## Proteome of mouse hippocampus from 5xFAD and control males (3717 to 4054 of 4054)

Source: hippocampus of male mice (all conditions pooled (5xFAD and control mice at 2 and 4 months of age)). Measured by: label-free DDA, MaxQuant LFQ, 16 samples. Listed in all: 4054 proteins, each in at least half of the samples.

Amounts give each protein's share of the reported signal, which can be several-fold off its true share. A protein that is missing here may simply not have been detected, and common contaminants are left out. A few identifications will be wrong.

| gene | share (ppm) |
| --- | --- |
| Trim23 | 6.4 |
| Nt5c3b | 6.4 |
| Rapgef1 | 6.4 |
| Hspb1 | 6.4 |
| Ppp1r16b | 6.4 |
| Mpdu1 | 6.4 |
| Fam234b | 6.3 |
| Bltp1 | 6.3 |
| Ufl1 | 6.3 |
| Stx4 | 6.3 |
| Selenoo | 6.3 |
| Sec63 | 6.3 |
| Carmil1 | 6.3 |
| Myo1b | 6.3 |
| Tmem43 | 6.3 |
| Scly | 6.2 |
| Tmem132a | 6.2 |
| Cd151 | 6.2 |
| Uap1 | 6.2 |
| Rgs12 | 6.2 |
| Hace1 | 6.2 |
| Yes1 | 6.2 |
| Serpinb9 | 6.2 |
| Uckl1 | 6.1 |
| Snapin | 6.1 |
| Ctbp2 | 6.1 |
| Elfn1 | 6.1 |
| Stom | 6.1 |
| Prkab2 | 6.1 |
| Nqo2 | 6.1 |
| Cuta | 6.1 |
| Rab9b | 6 |
| Mrpl15 | 6 |
| Pcdh19 | 6 |
| Tmem201 | 6 |
| Znfx1 | 6 |
| Apoa4 | 6 |
| Insr | 6 |
| Znrd2 | 6 |
| Afg1l | 6 |
| Fam171a1 | 6 |
| Gys1 | 6 |
| Grk6 | 5.9 |
| Mrpl39 | 5.9 |
| Fbxo3 | 5.9 |
| Rbm26 | 5.9 |
| Efnb3 | 5.9 |
| Slitrk1 | 5.8 |
| Nudt16l1 | 5.8 |
| Mta1 | 5.8 |
| Plgrkt | 5.8 |
| Ppp2r2c | 5.8 |
| Clpx | 5.8 |
| Nlgn4l | 5.8 |
| Rmnd1 | 5.8 |
| Mrps25 | 5.7 |
| Ankrd46 | 5.7 |
| Mrpl4 | 5.7 |
| Mtmr7 | 5.7 |
| Tbc1d10a | 5.6 |
| Nup35 | 5.6 |
| Ube2r2 | 5.6 |
| Wasf2 | 5.6 |
| Ilkap | 5.6 |
| Lrrtm2 | 5.6 |
| Ddx3y | 5.6 |
| Rps6kb1 | 5.6 |
| Rufy1 | 5.6 |
| Usp11 | 5.6 |
| Nucb2 | 5.6 |
| Mrpl9 | 5.5 |
| Aftph | 5.5 |
| Wars2 | 5.5 |
| Abhd3 | 5.5 |
| Tesc | 5.4 |
| Rpap3 | 5.4 |
| Peak1 | 5.4 |
| Ephb6 | 5.4 |
| Hapln2 | 5.4 |
| Katnal1 | 5.4 |
| Flrt3 | 5.4 |
| Hecw1 | 5.4 |
| Wdr5 | 5.4 |
| Atrn | 5.3 |
| Mrpl43 | 5.3 |
| Dcun1d2 | 5.3 |
| Smchd1 | 5.3 |
| Itgb2 | 5.3 |
| Cutc | 5.3 |
| Tmem38a | 5.3 |
| Rab33a | 5.2 |
| Npl | 5.2 |
| Sephs1 | 5.2 |
| Ufsp2 | 5.2 |
| Fam107a | 5.2 |
| Tcf25 | 5.2 |
| Mcam | 5.2 |
| Mrs2 | 5.2 |
| Lsm4 | 5.1 |
| Pde6d | 5.1 |
| Clstn3 | 5.1 |
| Ube3b | 5.1 |
| Osgep | 5.1 |
| Mettl26 | 5 |
| Adi1 | 5 |
| Fnta | 5 |
| Selenow | 5 |
| Erlin1 | 5 |
| Rgs17 | 5 |
| Acp2 | 5 |
| Pdlim1 | 5 |
| Celsr2 | 4.9 |
| Pomgnt2 | 4.9 |
| Cyth1 | 4.8 |
| 2410002F23Rik | 4.8 |
| Garem1 | 4.8 |
| C1qtnf4 | 4.8 |
| Mrpl46 | 4.8 |
| Tbrg4 | 4.8 |
| Bid | 4.7 |
| Itih3 | 4.7 |
| Ube2g1 | 4.7 |
| Cx3cl1 | 4.7 |
| Rbm17 | 4.7 |
| Ferry3 | 4.7 |
| Sv2c | 4.7 |
| Tinagl1 | 4.7 |
| Mms19 | 4.7 |
| Ankrd29 | 4.7 |
| Bcas2 | 4.7 |
| Commd1 | 4.7 |
| Epb41 | 4.6 |
| Spred1 | 4.6 |
| Rapgefl1 | 4.6 |
| Prpf40a | 4.6 |
| Rbm12 | 4.6 |
| Pja2 | 4.6 |
| Gdpgp1 | 4.5 |
| Ptprg | 4.5 |
| Cdc37l1 | 4.5 |
| Fbxo7 | 4.5 |
| Pelo | 4.5 |
| Rab3ip | 4.5 |
| Anapc1 | 4.5 |
| Iqgap1 | 4.4 |
| Mrps11 | 4.4 |
| Sart1 | 4.4 |
| Cybc1 | 4.4 |
| Snap23 | 4.4 |
| Bax | 4.4 |
| Rcn1 | 4.3 |
| Tph2 | 4.3 |
| Sec11c | 4.3 |
| Cxadr | 4.3 |
| Syt11 | 4.3 |
| Jph1 | 4.3 |
| B2m | 4.3 |
| Thyn1 | 4.3 |
| Anp32e | 4.2 |
| Nectin3 | 4.2 |
| Ranbp9 | 4.2 |
| Enpp5 | 4.2 |
| Epha5 | 4.2 |
| Grk3 | 4.2 |
| Serpini1 | 4.1 |
| Abcf3 | 4.1 |
| Ugt8 | 4.1 |
| Mrpl41 | 4.1 |
| Nup133 | 4.1 |
| Pum2 | 4.1 |
| Bnip3 | 4 |
| Gatb | 4 |
| Tcf4 | 4 |
| Fnbp1l | 4 |
| Stx8 | 3.9 |
| Ermp1 | 3.9 |
| Ankrd17 | 3.9 |
| Lactb2 | 3.9 |
| Tor1aip1 | 3.9 |
| Commd10 | 3.9 |
| Mrps31 | 3.9 |
| Stk11 | 3.9 |
| Mtatp6 | 3.9 |
| C4b | 3.9 |
| Mctp1 | 3.9 |
| Slitrk5 | 3.9 |
| Sorcs3 | 3.8 |
| Tgoln1/Tgoln2 | 3.8 |
| Tcof1 | 3.8 |
| Zbtb20 | 3.8 |
| Cmip | 3.8 |
| Bud31 | 3.8 |
| Znf330 | 3.8 |
| Pla2g6 | 3.8 |
| Uprt | 3.7 |
| Romo1 | 3.7 |
| Dyrk1a | 3.7 |
| 5730455P16Rik | 3.7 |
| Rhof | 3.7 |
| Snx7 | 3.7 |
| Hexim1 | 3.7 |
| B3gat3 | 3.7 |
| Tmem106b | 3.7 |
| Nenf | 3.7 |
| Luc7l | 3.7 |
| Miga2 | 3.7 |
| Gnpda2 | 3.7 |
| Apip | 3.7 |
| Adgrg1 | 3.6 |
| Mib2 | 3.6 |
| Mrpl27 | 3.6 |
| Dtx3 | 3.6 |
| Pde8b | 3.6 |
| Elp4 | 3.6 |
| Gpr162 | 3.6 |
| Mrpl14 | 3.6 |
| Pcna | 3.6 |
| Zc3h7b | 3.6 |
| Mtres1 | 3.6 |
| Dnajc10 | 3.6 |
| Shisa4 | 3.6 |
| Triap1 | 3.6 |
| Pptc7 | 3.6 |
| Ace | 3.6 |
| Dars2 | 3.5 |
| Amdhd2 | 3.5 |
| Commd7 | 3.5 |
| Grik2 | 3.5 |
| Abcb9 | 3.5 |
| Mrpl11 | 3.4 |
| Mrps9 | 3.4 |
| Cracd | 3.4 |
| Wwox | 3.4 |
| Pls1 | 3.3 |
| Rmnd5a | 3.3 |
| Poglut1 | 3.3 |
| Mfap1 | 3.3 |
| Odr4 | 3.3 |
| Pals1 | 3.3 |
| 5031439G07Rik | 3.3 |
| Cbl | 3.3 |
| Arid1a | 3.3 |
| Ntng1 | 3.2 |
| Gtf2f1 | 3.2 |
| Tiam2 | 3.2 |
| Tmt1a | 3.2 |
| Polr2e | 3.2 |
| Smpd1 | 3.2 |
| Gbf1 | 3.1 |
| Gns | 3.1 |
| Mipep | 3.1 |
| Tsc22d2 | 3.1 |
| Srpra | 3.1 |
| Golph3 | 3.1 |
| Gatm | 3.1 |
| Fam13c | 3.1 |
| Hectd3 | 3.1 |
| Scyl1 | 3.1 |
| Ctnnbl1 | 3 |
| Ppp1r14c | 3 |
| Arl5b/Arl5a/Arl5c | 3 |
| Psmd10 | 3 |
| Hm13 | 3 |
| Prpf4 | 3 |
| Rnf141 | 3 |
| Stx5 | 3 |
| Syvn1 | 3 |
| Txndc9 | 3 |
| Smdt1 | 3 |
| Nat8l | 3 |
| Mgrn1 | 3 |
| Cnot10 | 2.9 |
| Cast | 2.9 |
| Bpnt2 | 2.9 |
| Hs1bp3 | 2.9 |
| Zc3h14 | 2.9 |
| Usp10 | 2.9 |
| Arrb2 | 2.9 |
| Zfpl1 | 2.9 |
| Shtn1 | 2.9 |
| Gpaa1 | 2.9 |
| Mrps16 | 2.8 |
| Rps6ka1 | 2.8 |
| Usp19 | 2.8 |
| Csnk1g2 | 2.8 |
| Fntb | 2.8 |
| Plxdc2 | 2.8 |
| Sgpl1 | 2.8 |
| Dpm3 | 2.8 |
| Tenm1 | 2.8 |
| Robo1 | 2.8 |
| Ark2n | 2.7 |
| Gnal | 2.7 |
| Cert1 | 2.7 |
| Magi3 | 2.7 |
| Lman2l | 2.6 |
| Irs2 | 2.6 |
| Kndc1 | 2.6 |
| Mbd3 | 2.6 |
| Ublcp1 | 2.6 |
| Ptbp3 | 2.6 |
| Glb1 | 2.6 |
| Lrrc8d | 2.5 |
| Lbr | 2.5 |
| Get1 | 2.5 |
| Nsun2 | 2.5 |
| Atg4b | 2.5 |
| Ptcd3 | 2.5 |
| Ksr2 | 2.4 |
| Rrm2b | 2.4 |
| Mrpl48 | 2.4 |
| Pds5b | 2.4 |
| Itgam | 2.4 |
| Tmem70 | 2.4 |
| Cept1 | 2.4 |
| Serpinc1 | 2.3 |
| Ppox | 2.3 |
| Gatc | 2.3 |
| Cox20 | 2.3 |
| Pikfyve | 2.2 |
| Dhx29 | 2.2 |
| Nubp2 | 2.2 |
| Apod | 2.2 |
| Adpgk | 2.2 |
| Tmem35a | 2.1 |
| Pgm2 | 2.1 |
| Slc25a29 | 2.1 |
| Tmem143 | 2.1 |
| Dennd5a | 2.1 |
| Mrpl44 | 2.1 |
| Tia1 | 2 |
| Castor2/Castor1 | 2 |
| Fhit | 1.9 |
| Cdc42ep1 | 1.9 |
| Cstf2t | 1.7 |
| Htra1 | 1.7 |
| Nr3c1 | 1.6 |
| Thumpd3 | 1.6 |